**Saccharopine**

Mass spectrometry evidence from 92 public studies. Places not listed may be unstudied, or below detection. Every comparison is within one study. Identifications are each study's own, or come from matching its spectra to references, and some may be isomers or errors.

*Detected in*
- liver (Mus musculus) | 12 studies
- feces (Homo sapiens) | 4 studies
- blood serum (Mus musculus) | 4 studies
- cerebrospinal fluid (Homo sapiens) | 3 studies
- left ventricle (Homo sapiens) | 3 studies
- feces (Mus musculus) | 3 studies
- cecal contents (Mus musculus) | 3 studies
- cerebrospinal fluid (Mus musculus) | 3 studies
- skeletal muscle (Bos taurus) | 2 studies
- liver (Homo sapiens) | 2 studies
- K562 cells (Homo sapiens) | 2 studies
- kidney (Mus musculus) | 2 studies
- hippocampus (Mus musculus) | 2 studies
- blood plasma (Mus musculus) | 2 studies
- cecum (Mus musculus) | 2 studies
- retina (Mus musculus) | 2 studies
- cultured cells (Saccharomyces cerevisiae) | 2 studies
- cultured cells (Bacillus subtilis) | 1 study
- edible part (Beta vulgaris) | 1 study
- whole animal (Caenorhabditis elegans) | 1 study
- MDCK cells (Canis lupus familiaris) | 1 study
- edible part (Capsicum annuum) | 1 study
- latex (Hevea brasiliensis) | 1 study
- blood plasma (Homo sapiens) | 1 study
- HOG cells (Homo sapiens) | 1 study
- UOK262 cells (Homo sapiens) | 1 study
- A549 cells (Homo sapiens) | 1 study
- A549 cells (Homo sapiens with Rickettsia parkeri) | 1 study
- prostate tumor xenograft (Homo sapiens with Mus musculus) | 1 study
- esophagus (Homo sapiens) | 1 study
- urine (Homo sapiens) | 1 study
- U2OS cells (Homo sapiens) | 1 study
- HEK293 cells (Homo sapiens) | 1 study
- saliva (Homo sapiens) | 1 study
- SEM cells (Homo sapiens) | 1 study
- HEK293T cells (Homo sapiens) | 1 study
- IMR-90 cells (Homo sapiens) | 1 study
- clear cell renal cell carcinoma (Homo sapiens) | 1 study
- kidney (Homo sapiens) | 1 study
- right atrium (Homo sapiens) | 1 study
- right ventricle (Homo sapiens) | 1 study
- NALM-6 cells (Homo sapiens) | 1 study
- REH cells (Homo sapiens) | 1 study
- edible part (Lactuca sativa) | 1 study
- juvenile (Metacarcinus magister) | 1 study
- gut (Mus musculus) | 1 study
- feces (Mus musculus with Bacteroides acidifaciens) | 1 study
- feces (Mus musculus with Escherichia coli) | 1 study
- cecal contents (Mus musculus with Clostridioides difficile) | 1 study
- kidney cortex (Mus musculus) | 1 study
- hypothalamus (Mus musculus) | 1 study
- medulla (Mus musculus) | 1 study
- midbrain (Mus musculus) | 1 study
- olfactory bulb (Mus musculus) | 1 study
- pons (Mus musculus) | 1 study
- thalamus (Mus musculus) | 1 study
- basal ganglia (Mus musculus) | 1 study
- cecum (Mus musculus with microbial community) | 1 study
- cecal contents (Mus musculus with Eggerthella lenta) | 1 study
- large intestine contents (Mus musculus) | 1 study
- large intestine contents (Mus musculus with Eggerthella lenta) | 1 study
- small intestine contents (Mus musculus) | 1 study
- small intestine contents (Mus musculus with Eggerthella lenta) | 1 study
- choroid plexus (Mus musculus) | 1 study
- fetal liver (Mus musculus) | 1 study
- placenta (Mus musculus) | 1 study
- embryonic liver (Mus musculus) | 1 study
- embryonic cerebrospinal fluid (Mus musculus) | 1 study
- cortex (Mus musculus) | 1 study
- heart (Mus musculus) | 1 study
- brain (Mus musculus) | 1 study
- urine (Mus musculus) | 1 study
- gastrocnemius muscle (Mus musculus) | 1 study
- extensor digitorum longus muscle (Mus musculus) | 1 study
- soleus muscle (Mus musculus) | 1 study
- edible part (Ocimum basilicum) | 1 study
- skeletal muscle (Oryctolagus cuniculus) | 1 study
- flag leaf (Oryza sativa) | 1 study
- leaf (Oryza sativa) | 1 study
- rumen fluid (Ovis aries) | 1 study
- edible part (Phaseolus vulgaris) | 1 study
- blood plasma (Rattus norvegicus) | 1 study
- liver (Rattus norvegicus) | 1 study
- hippocampus (Rattus norvegicus) | 1 study
- edible part (Solanum lycopersicum) | 1 study
- edible part (Spinacia oleracea) | 1 study
- wine (Vitis vinifera) | 1 study
- edible part (Zea mays) | 1 study
- gut (microbial community with Mus musculus) | 1 study
- small intestine contents (microbial community with Mus musculus) | 1 study
- feces (microbial community with Mus musculus) | 1 study
- small intestine lumen (microbial community with Homo sapiens) | 1 study
- stool (microbial community with Homo sapiens) | 1 study
- feces (microbial community with Homo sapiens) | 1 study

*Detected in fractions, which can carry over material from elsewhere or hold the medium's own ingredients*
- cultured cells, culture medium (Escherichia coli) | 1 study

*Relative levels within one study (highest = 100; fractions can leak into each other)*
- Mus musculus: medulla 100, pons 63, midbrain 57, thalamus 51, down to hippocampus 30

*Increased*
- antimycin and myxothiazol (24 h) vs ethanol vehicle, in wild-type cells — human 143B osteosarcoma cells — 27-fold (n=3)
- antimycin and myxothiazol (24 h) vs ethanol vehicle, in ScURA-expressing cells — human 143B osteosarcoma cells — 21-fold (n=3)
- doxorubicin vs untreated — blood serum of female BALB/c nude mice bearing MDA-MB-231 breast cancer xenografts — 1.5-fold (n=6)
- HCT-116 xenograft (vehicle) vs healthy mice — serum of male mice — 2.5-fold (n=5)
- Aldh7a1 knockout vs wild type — brain of 15-17 week old mice — 2.1-fold (n=3)
- streptomycin treatment vs untreated — cecal contents of adult C57BL/6 mice — quantified only in Cecum streptomycin (n=4)
- fiber-rich vs fiber-free diet, both germ-free — cecal contents of germ-free BALB/c mice — 5.8-fold (n=4)
- grain-based chow vs low-fiber purified diet, both with anti-PD-1 — feces of female C57BL/6J mice bearing subcutaneous tumors — 2.6-fold (n=6)
- MGB32 (24 h) vs untreated — human HCT-116 colorectal cancer cells — 2.3-fold (n=4)
- ALDH7A1 knockout vs sgTomato control, both treated with PBS vehicle — human HEK293 cells grown in DMEM with 10% dialyzed FBS — 4.3-fold (n=6)
- UQCRC1 knockout vs wild type — human HEK293T cells — 5.9-fold (n=6)
- Aldh7a1 knockout vs wild type — kidney of 15-17 week old mice — 9.1-fold (n=3)
- nit1 knockout vs wild type — leaves of soil-grown Arabidopsis thaliana Col-0 plants, 4 weeks old — 2.1-fold (n=6)
- Aldh7a1 knockout vs wild type — liver of 15-17 week old mice — 9.1-fold (n=3)
- N-methyl-arginine (80 mg/kg i.p., 7 h) vs PBS, both in Aldh7a1 knockout mice — liver of Aldh7a1 knockout mice — 2.3-fold (n=5)
- BCS vs vehicle — human NALM6 leukemia cells — 11-fold (n=3)
- BCS copper chelation (6-8 days) vs vehicle — human NALM6 B-cell acute lymphoblastic leukemia cells — 20-fold (n=3)
- BCS plus copper chloride vs BCS alone — human REH leukemia cells — 27-fold (n=3)
- streptozotocin-induced hyperglycemia vs vehicle control — retinas of postnatal day 10 C57BL/6J mice — 1.6-fold (n=6)
- BCS with CuCl2 rescue vs BCS alone — human SEM leukemia cells — 3.2-fold (n=3)

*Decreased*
- 30 h after C. difficile challenge vs before challenge — cecal content of cefoperazone-treated adult C57BL/6 mice — 4.4-fold (n=7)
- 14SM colonization vs germ-free, both on fiber-rich diet — cecal contents of BALB/c mice colonized with a 14-member synthetic human gut microbiota vs cecal contents of germ-free BALB/c mice — 7.5-fold (n=4)
- 59 weeks vs 16 weeks old — cerebellum of male and female C57BL/6NCrl mice — 1.7-fold (n=16)
- 16 weeks vs 3 weeks old — cerebral cortex of male and female C57BL/6NCrl mice — 1.7-fold (n=16)
- AAV-SOD3 vs AAV-GFP, both without methotrexate — cerebrospinal fluid of CD-1 mice — 2.6-fold (n=5)
- day 18 of induction therapy (including pegylated asparaginase) vs diagnosis before treatment — cerebrospinal fluid of pediatric acute lymphoblastic leukemia patients — 1.6-fold (n=57)
- 0.15 mM MnCl2 for 60 min vs untreated, yqgC sodA deletion — Bacillus subtilis CU1065 cells grown in LB — 3.7-fold (n=3)
- Bacteroides acidifaciens colonization vs germ-free — feces of germ-free C57BL/6 mice — 2.4-fold (n=4)
- Escherichia coli colonization vs germ-free — feces of germ-free C57BL/6 mice — 2.7-fold (n=3)
- 5 mM N-methyl-arginine vs PBS vehicle, in sgTomato control cells — human HEK293 cells grown in DMEM with 10% dialyzed FBS — 2.4-fold (n=4)
- 10 mM N-methyl-arginine vs PBS vehicle, in sgTomato control cells — human HEK293 cells grown in DMEM with 10% dialyzed FBS — 3.5-fold (n=3)
- 20 mM N-methyl-arginine vs PBS vehicle, in sgTomato control cells — human HEK293 cells grown in DMEM with 10% dialyzed FBS — 4.1-fold (n=3)
- 5 mM N-methyl-arginine vs PBS vehicle, in ALDH7A1 knockout cells — human HEK293 cells grown in DMEM with 10% dialyzed FBS — 2-fold (n=3); this study has 2 more such comparisons
- BAY 2402234 vs DMSO, in empty-vector cells — human HOG oligodendroglioma cells expressing empty vector — 2.1-fold (n=8)
- IDH1 R132H vs empty vector, both with DMSO — human HOG oligodendroglioma cells expressing IDH1 R132H vs human HOG oligodendroglioma cells expressing empty vector — 7.2-fold (n=8)
- BCS plus copper chloride vs BCS alone — human NALM6 leukemia cells — 8-fold (n=3)
- BCS vs vehicle — human REH leukemia cells — 19-fold (n=3)
- smokeless tobacco users vs non-smoking controls — saliva of adult humans — 1.5-fold (n=52)
- BCS vs vehicle — human SEM leukemia cells — 2.2-fold (n=3)

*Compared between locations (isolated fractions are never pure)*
- cerebellum vs cerebral cortex, both 16 weeks old — Mus musculus — 1.7-fold higher (n=16)
- kidney vs liver — Mus musculus — 6.4-fold lower (n=3)